## Amino acids and acylcarnitines in anterior cortex of wild-type male mice

The anterior cortex was dissected from young adult male wild-type mice after an overnight fast. Its polar extract was analysed by targeted LC-MS/MS for a fixed panel of amino acids, amino acid derivatives, carnitine and short- to medium-chain acylcarnitines. These animals are the wild-type controls for a mouse model of Leigh syndrome.

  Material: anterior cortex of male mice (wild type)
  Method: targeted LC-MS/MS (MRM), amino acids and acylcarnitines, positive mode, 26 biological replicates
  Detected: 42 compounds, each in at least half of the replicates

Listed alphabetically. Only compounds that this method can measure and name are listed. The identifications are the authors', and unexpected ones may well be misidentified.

  1-Methylhistidine
  3-Methylhistidine
  Alanine
  Aminoadipic acid
  Arginine
  Asparagine
  Aspartic acid
  beta-Alanine
  Betaine
  CAR 2:0
  CAR 3:0
  CAR 4:0
  CAR 4:0(3Me)
  CAR 6:0
  CAR 8:0
  Carnitine
  cis-4-Hydroxyproline
  Citrulline
  Creatine
  Cystathionine
  Cystine
  GABA
  Glutamic acid
  Glutamine
  Glycine
  Histidine
  Leucine or Isoleucine
  Lysine
  Methionine
  N-Acetylaspartic acid
  N-Acetylglutamic acid
  Ornithine
  Phenylalanine
  Pipecolic acid
  Proline
  Pyroglutamic acid
  Serine
  Taurine
  Threonine or Isothreonine
  Tryptophan
  Tyrosine
  Valine

The panel includes several metabolites characteristic of neural tissue, such as N-acetylaspartic acid, GABA, glutamate, glutamine and taurine, along with creatine. Because the method targets a predefined set of compounds, the list reflects what was measured rather than a survey of everything present.